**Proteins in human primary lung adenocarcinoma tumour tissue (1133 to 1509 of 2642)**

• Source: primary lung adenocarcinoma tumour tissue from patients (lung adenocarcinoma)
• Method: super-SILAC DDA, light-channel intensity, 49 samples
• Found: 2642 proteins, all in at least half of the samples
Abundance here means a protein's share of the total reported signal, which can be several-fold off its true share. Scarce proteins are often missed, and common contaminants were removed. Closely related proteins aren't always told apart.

1133. DDX19B/DDX19A	41 ppm
1134. PPM1G	41 ppm
1135. CYB5B	41 ppm, detected in 46 of 49
1136. NUP93	41 ppm
1137. SUCLG2	41 ppm
1138. TM9SF3	41 ppm, detected in 43 of 49
1139. API5	41 ppm
1140. COX6C	41 ppm, detected in 48 of 49
1141. ABHD11	41 ppm
1142. AGPS	40 ppm
1143. PPIF	40 ppm
1144. CKB	40 ppm
1145. USP7	40 ppm
1146. NID1	40 ppm, detected in 37 of 49
1147. AHSA1	40 ppm
1148. TAPBP	40 ppm, detected in 40 of 49
1149. M6PR	40 ppm
1150. TECR	40 ppm, detected in 47 of 49
1151. SLC2A1	40 ppm
1152. TSN	40 ppm
1153. PSMD4	40 ppm
1154. FKBP11	39 ppm, detected in 44 of 49
1155. SUMF2	39 ppm
1156. NSFL1C	39 ppm
1157. TMCO1	39 ppm
1158. FAU	39 ppm
1159. GBP1	39 ppm, detected in 43 of 49
1160. EIF4A2	39 ppm, detected in 44 of 49
1161. CNP	39 ppm
1162. IGKV4-1	39 ppm, detected in 38 of 49
1163. CROCC	38 ppm, detected in 46 of 49
1164. DPT	38 ppm, detected in 45 of 49
1165. RECQL	38 ppm
1166. OSTF1	38 ppm, detected in 46 of 49
1167. ALCAM	38 ppm
1168. EIF3F	38 ppm
1169. SF3B4	37 ppm, detected in 48 of 49
1170. ACTL6A	37 ppm
1171. EIF2A	37 ppm
1172. RHOG	37 ppm, detected in 41 of 49
1173. GOT1	37 ppm
1174. PSMD8	36 ppm
1175. PC	36 ppm
1176. CD2AP	36 ppm
1177. SRSF10	36 ppm, detected in 48 of 49
1178. TM9SF4	36 ppm
1179. NUTF2	36 ppm
1180. EBP	36 ppm, detected in 45 of 49
1181. ITGB6	36 ppm, detected in 45 of 49
1182. PCK2	36 ppm
1183. XRN2	36 ppm
1184. ZMPSTE24	36 ppm
1185. FHL2	36 ppm, detected in 38 of 49
1186. SRRT	35 ppm
1187. ENAH	35 ppm
1188. TNS3	35 ppm, detected in 43 of 49
1189. AP1G1	35 ppm
1190. TACSTD2	35 ppm
1191. NDUFV1	35 ppm
1192. FTH1	35 ppm, detected in 36 of 49
1193. SNX3	35 ppm, detected in 47 of 49
1194. SUN2	35 ppm, detected in 44 of 49
1195. ARL8A	35 ppm, detected in 44 of 49
1196. SLIRP	35 ppm
1197. LSM2	35 ppm, detected in 48 of 49
1198. PABPC4	34 ppm
1199. PSMD12	34 ppm, detected in 48 of 49
1200. EIF4G2	34 ppm
1201. ARF6	34 ppm, detected in 48 of 49
1202. GORASP2	34 ppm, detected in 48 of 49
1203. FEN1	34 ppm
1204. CIRBP	34 ppm, detected in 45 of 49
1205. TOM1	34 ppm, detected in 45 of 49
1206. INF2	34 ppm
1207. IGKV3-11/IGKV3D-11	34 ppm, detected in 29 of 49
1208. NT5E	34 ppm
1209. MTDH	34 ppm, detected in 43 of 49
1210. MYO6	34 ppm, detected in 43 of 49
1211. NCEH1	33 ppm
1212. PSPC1	33 ppm, detected in 48 of 49
1213. SNRPE	33 ppm, detected in 46 of 49
1214. SPCS1	33 ppm, detected in 41 of 49
1215. ITIH1	33 ppm, detected in 40 of 49
1216. DDX21	33 ppm
1217. ITPR3	33 ppm, detected in 46 of 49
1218. VPS4B	33 ppm
1219. RAE1	33 ppm
1220. TSFM	33 ppm, detected in 48 of 49
1221. JCHAIN	33 ppm, detected in 43 of 49
1222. OAS3	33 ppm
1223. SRSF9	33 ppm
1224. FKBP2	33 ppm, detected in 39 of 49
1225. BTF3L4	33 ppm
1226. AKR1C3	33 ppm
1227. MYLK	33 ppm, detected in 45 of 49
1228. SLC25A24	33 ppm, detected in 48 of 49
1229. NDUFA10	32 ppm, detected in 48 of 49
1230. DDRGK1	32 ppm, detected in 47 of 49
1231. UFM1	32 ppm, detected in 48 of 49
1232. VPS26A	32 ppm, detected in 47 of 49
1233. SARNP	32 ppm
1234. FLOT1	32 ppm, detected in 46 of 49
1235. HSDL2	32 ppm, detected in 48 of 49
1236. GBA1	32 ppm
1237. NDUFAB1	32 ppm, detected in 46 of 49
1238. LGMN	32 ppm, detected in 44 of 49
1239. VAPB	32 ppm, detected in 46 of 49
1240. NIBAN1	32 ppm, detected in 48 of 49
1241. MBOAT7	32 ppm, detected in 47 of 49
1242. PPL	32 ppm, detected in 34 of 49
1243. ATP1B3	32 ppm
1244. ATP2B1	32 ppm
1245. MTPN	32 ppm
1246. PLP2	32 ppm, detected in 44 of 49
1247. BCAT2	31 ppm, detected in 47 of 49
1248. HARS1	31 ppm
1249. TNKS1BP1	31 ppm, detected in 46 of 49
1250. SUCLG1	31 ppm, detected in 46 of 49
1251. RBM8A	31 ppm, detected in 48 of 49
1252. G3BP2	31 ppm
1253. APRT	31 ppm
1254. PPT1	31 ppm
1255. ITGA2	31 ppm
1256. IDH3G	31 ppm, detected in 47 of 49
1257. CUTA	31 ppm
1258. UBE2I	30 ppm, detected in 43 of 49
1259. CTBP1	30 ppm, detected in 48 of 49
1260. ZC3HAV1	30 ppm
1261. EEF1E1	30 ppm, detected in 47 of 49
1262. FABP5	30 ppm
1263. RNPS1	30 ppm, detected in 48 of 49
1264. IDH3A	30 ppm, detected in 48 of 49
1265. RER1	30 ppm, detected in 45 of 49
1266. CLINT1	30 ppm
1267. GNA11	30 ppm, detected in 47 of 49
1268. RSL1D1	30 ppm, detected in 48 of 49
1269. AGRN	29 ppm, detected in 40 of 49
1270. TIMP1	29 ppm
1271. AK4	29 ppm, detected in 48 of 49
1272. COPS4	29 ppm
1273. NOLC1	29 ppm
1274. ABCD3	29 ppm
1275. PTRH2	29 ppm
1276. CHD4	29 ppm, detected in 48 of 49
1277. EDF1	29 ppm, detected in 46 of 49
1278. PABPN1/BCL2L2	29 ppm
1279. NUDC	29 ppm
1280. LRP1	29 ppm, detected in 43 of 49
1281. HDAC1	29 ppm, detected in 48 of 49
1282. HMOX2	29 ppm
1283. METAP1	29 ppm
1284. RBM25	29 ppm
1285. LRRFIP1	28 ppm
1286. ELOC	28 ppm
1287. KPNA6	28 ppm
1288. SART3	28 ppm
1289. RAB18	28 ppm, detected in 48 of 49
1290. GET3	28 ppm, detected in 45 of 49
1291. PDXDC1	28 ppm, detected in 43 of 49
1292. TPD52	28 ppm
1293. TAP2	28 ppm, detected in 34 of 49
1294. SLC25A4	28 ppm, detected in 43 of 49
1295. RANBP2	28 ppm
1296. DNAJC8	28 ppm
1297. PSMB10	28 ppm, detected in 44 of 49
1298. KPNA4	28 ppm
1299. PPP1R12A	28 ppm
1300. IGF2R	28 ppm
1301. CD14	28 ppm, detected in 39 of 49
1302. PTPA	28 ppm
1303. ERAP1	28 ppm, detected in 45 of 49
1304. TAF15	27 ppm
1305. UCHL5	27 ppm
1306. CHTOP	27 ppm
1307. RNF213	27 ppm, detected in 48 of 49
1308. SNRNP40	27 ppm, detected in 46 of 49
1309. LAMB1	27 ppm, detected in 48 of 49
1310. NASP	27 ppm
1311. IQGAP2	27 ppm, detected in 44 of 49
1312. AEBP1	27 ppm, detected in 37 of 49
1313. TTLL12	27 ppm
1314. MBNL1	27 ppm
1315. SNRPA1	27 ppm
1316. MARCKS	27 ppm
1317. PLOD1	27 ppm, detected in 47 of 49
1318. CPT2	27 ppm, detected in 45 of 49
1319. SARG	27 ppm, detected in 29 of 49
1320. RPS6KA3	27 ppm
1321. SNX6	27 ppm
1322. PYCR2	27 ppm
1323. TRA2A	26 ppm, detected in 47 of 49
1324. UPF1	26 ppm, detected in 48 of 49
1325. SQSTM1	26 ppm
1326. PLS1	26 ppm
1327. DPP3	26 ppm
1328. PURB	26 ppm
1329. HSD17B11	26 ppm, detected in 41 of 49
1330. UBQLN1	26 ppm
1331. ALDH1B1	26 ppm
1332. IDH3B	26 ppm, detected in 48 of 49
1333. TIMM13	26 ppm, detected in 48 of 49
1334. PSMB9	26 ppm, detected in 47 of 49
1335. COPS2	26 ppm, detected in 46 of 49
1336. NAGK	26 ppm, detected in 35 of 49
1337. ATP6V1H	26 ppm, detected in 48 of 49
1338. CCDC47	26 ppm, detected in 45 of 49
1339. PDXK	26 ppm
1340. GOLPH3	26 ppm
1341. APEH	25 ppm
1342. ACSL4	25 ppm
1343. STX12	25 ppm, detected in 38 of 49
1344. ADRM1	25 ppm
1345. ESYT2	25 ppm, detected in 47 of 49
1346. SBDS	25 ppm, detected in 46 of 49
1347. OGN	25 ppm, detected in 37 of 49
1348. RANBP1	25 ppm
1349. UCHL1	25 ppm
1350. RAB5B	25 ppm, detected in 45 of 49
1351. SPCS3	25 ppm, detected in 41 of 49
1352. FLNC	25 ppm
1353. TUBB4A	25 ppm
1354. SF3B5	25 ppm
1355. CPSF6	24 ppm, detected in 48 of 49
1356. UBXN4	24 ppm
1357. HINT1	24 ppm
1358. GALE	24 ppm
1359. ILVBL	24 ppm, detected in 48 of 49
1360. BTF3	24 ppm
1361. CYBB	24 ppm, detected in 36 of 49
1362. AKR1B10	24 ppm
1363. DYNLL2	24 ppm, detected in 38 of 49
1364. MAP2K1	24 ppm
1365. PRKRA	24 ppm, detected in 45 of 49
1366. GLRX3	24 ppm
1367. SYNE2	24 ppm, detected in 36 of 49
1368. GPNMB	24 ppm, detected in 44 of 49
1369. LMO7	24 ppm, detected in 46 of 49
1370. ADSL	24 ppm
1371. OCIAD1	24 ppm, detected in 48 of 49
1372. TWF1	24 ppm
1373. SULT1A4/SULT1A3	24 ppm, detected in 47 of 49
1374. RRM domain-containing protein (M0QYT0)	24 ppm
1375. TXNL1	24 ppm
1376. AP3D1	24 ppm
1377. PGM1	23 ppm
1378. AP3B1	23 ppm
1379. IGKV3-20	23 ppm, detected in 44 of 49
1380. SCAMP1	23 ppm, detected in 48 of 49
1381. NDUFA4	23 ppm, detected in 40 of 49
1382. BRIX1	23 ppm, detected in 48 of 49
1383. RAVER1	23 ppm
1384. APOB	23 ppm, detected in 47 of 49
1385. MCFD2	23 ppm, detected in 39 of 49
1386. CISD2	23 ppm, detected in 40 of 49
1387. GMPPB	23 ppm, detected in 43 of 49
1388. COPS8	23 ppm
1389. TGFB1I1	23 ppm, detected in 37 of 49
1390. F2	23 ppm, detected in 35 of 49
1391. HTATIP2	23 ppm, detected in 40 of 49
1392. SEC63	23 ppm, detected in 48 of 49
1393. MAP1B	23 ppm
1394. GNPNAT1	23 ppm
1395. PSMB5	23 ppm
1396. PRRC1	22 ppm
1397. SRRM1	22 ppm
1398. BOLA2	22 ppm
1399. AMBP	22 ppm, detected in 39 of 49
1400. SGPL1	22 ppm, detected in 39 of 49
1401. ATXN2L	22 ppm
1402. NT5C2	22 ppm
1403. GALK1	22 ppm
1404. BASP1	22 ppm
1405. FAM162A	22 ppm, detected in 47 of 49
1406. PSMF1	22 ppm
1407. ATP5MK	22 ppm, detected in 48 of 49
1408. ADK	22 ppm
1409. SNX1	22 ppm, detected in 48 of 49
1410. GAR1	22 ppm, detected in 46 of 49
1411. TIMM50	22 ppm
1412. CAVIN2	22 ppm
1413. COL5A2	22 ppm, detected in 48 of 49
1414. C1QC	22 ppm, detected in 46 of 49
1415. TWF2	22 ppm, detected in 42 of 49
1416. CDC5L	22 ppm, detected in 45 of 49
1417. UBE2M	22 ppm
1418. EGFR	22 ppm
1419. ABRACL	22 ppm, detected in 48 of 49
1420. IVD	22 ppm, detected in 42 of 49
1421. SRP54	22 ppm
1422. CTSA	22 ppm, detected in 46 of 49
1423. PDAP1	22 ppm, detected in 46 of 49
1424. MACF1	22 ppm, detected in 45 of 49
1425. GC	21 ppm, detected in 47 of 49
1426. COPS3	21 ppm
1427. SYAP1	21 ppm, detected in 48 of 49
1428. OPA1	21 ppm, detected in 47 of 49
1429. DPM1	21 ppm, detected in 46 of 49
1430. STING1	21 ppm, detected in 39 of 49
1431. UBA2	21 ppm
1432. THBS2	21 ppm, detected in 36 of 49
1433. CA2	21 ppm, detected in 30 of 49
1434. LCN2	21 ppm
1435. FAM98B	21 ppm, detected in 48 of 49
1436. BAG2	21 ppm
1437. FDXR	21 ppm, detected in 48 of 49
1438. KNG1	21 ppm, detected in 44 of 49
1439. UBR4	21 ppm
1440. PTPRC	21 ppm, detected in 37 of 49
1441. PARVA	21 ppm, detected in 36 of 49
1442. ECI1	21 ppm
1443. FKBP10	21 ppm
1444. SLC4A1	21 ppm, detected in 34 of 49
1445. TJP1	21 ppm, detected in 48 of 49
1446. BAG6	21 ppm
1447. RBM47	21 ppm
1448. UBE2L6	21 ppm, detected in 46 of 49
1449. COLGALT1	20 ppm, detected in 47 of 49
1450. EDC4	20 ppm
1451. GPX3	20 ppm, detected in 34 of 49
1452. NPLOC4	20 ppm
1453. OXSR1	20 ppm
1454. NME1	20 ppm
1455. DDAH2	20 ppm, detected in 38 of 49
1456. IGF2BP3	20 ppm, detected in 48 of 49
1457. PTPN6	20 ppm, detected in 36 of 49
1458. NUP155	20 ppm
1459. DNAJC3	20 ppm, detected in 41 of 49
1460. LUC7L3	20 ppm, detected in 48 of 49
1461. LAMP2	20 ppm, detected in 46 of 49
1462. DDX42	20 ppm, detected in 45 of 49
1463. UBE2D2/UBE2D3	20 ppm, detected in 46 of 49
1464. PTPN1	20 ppm, detected in 41 of 49
1465. PRMT5	20 ppm
1466. PAPSS1	20 ppm, detected in 48 of 49
1467. DAD1	20 ppm, detected in 40 of 49
1468. NUP133	20 ppm
1469. ADD1	20 ppm, detected in 42 of 49
1470. NDUFV2	19 ppm, detected in 47 of 49
1471. IGHV1-8	19 ppm, detected in 37 of 49
1472. VMP1	19 ppm, detected in 48 of 49
1473. ATP6V1E1/ATP6V1E2	19 ppm, detected in 39 of 49
1474. PPP1R7	19 ppm
1475. SNX9	19 ppm
1476. S100A16	19 ppm, detected in 34 of 49
1477. LRPAP1	19 ppm, detected in 48 of 49
1478. PBXIP1	19 ppm, detected in 44 of 49
1479. AP3M1	19 ppm, detected in 48 of 49
1480. MAPK14	19 ppm, detected in 44 of 49
1481. CFHR1	19 ppm, detected in 39 of 49
1482. DDX18	19 ppm
1483. CMAS	19 ppm, detected in 40 of 49
1484. RDX	19 ppm
1485. LXN	19 ppm, detected in 44 of 49
1486. ARFIP1	19 ppm, detected in 48 of 49
1487. PIP4K2C	19 ppm
1488. SF3A2	19 ppm, detected in 47 of 49
1489. FAM114A1	19 ppm, detected in 44 of 49
1490. MAGOHB/MAGOH	19 ppm, detected in 45 of 49
1491. GRSF1	18 ppm
1492. RAP2B/RAP2A	18 ppm, detected in 45 of 49
1493. NCKAP1	18 ppm
1494. AP1M1	18 ppm, detected in 42 of 49
1495. TMEM33	18 ppm, detected in 42 of 49
1496. NHP2	18 ppm
1497. LBR	18 ppm, detected in 48 of 49
1498. MT-CO1	18 ppm, detected in 38 of 49
1499. KLC1	18 ppm
1500. EIF2B3	18 ppm
1501. SF3B6	18 ppm, detected in 46 of 49
1502. FAM3C	18 ppm
1503. SPR	18 ppm
1504. BCLAF1	18 ppm, detected in 48 of 49
1505. TPP2	18 ppm, detected in 48 of 49
1506. SMC3	18 ppm
1507. LSM5	18 ppm
1508. SRSF11	18 ppm, detected in 47 of 49
1509. SMARCC2	18 ppm, detected in 48 of 49